== Arabidopsis thaliana LCKB2 (Sphingoid long-chain bases kinase 2, mitochondrial) ==

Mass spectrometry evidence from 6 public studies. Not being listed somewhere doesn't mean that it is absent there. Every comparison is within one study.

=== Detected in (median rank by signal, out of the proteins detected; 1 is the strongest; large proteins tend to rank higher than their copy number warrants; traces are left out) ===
shoot: rank 2200 of 3700 (1 study)
cell suspension culture: rank 2800 of 4800 (1 study)
leaf: rank 2500 of 3700 (1 study)
whole plant: rank 6600 of 10000 (1 study)

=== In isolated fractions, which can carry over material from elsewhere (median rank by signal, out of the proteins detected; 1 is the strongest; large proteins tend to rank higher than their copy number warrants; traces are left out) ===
shoot, thylakoids: rank 630 of 2600 (1 study)

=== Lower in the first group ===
lhy cca1 mutant vs wild type, both at 15 min twilight, in rosettes of Arabidopsis thaliana Col-0 plants grown in 12 h light/12 h dark: 2.4-fold (n=4)